**NCU03855 – General negative regulator of transcription subunit, Neurospora crassa**

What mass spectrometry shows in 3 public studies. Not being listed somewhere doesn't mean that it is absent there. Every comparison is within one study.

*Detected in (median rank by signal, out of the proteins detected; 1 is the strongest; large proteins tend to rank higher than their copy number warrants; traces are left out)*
- conidia: no. 1400 of 3600 (1 study)
- mycelium: no. 1800 of 3600 (1 study)
- cultured cells: no. 1900 of 3200 (2 studies)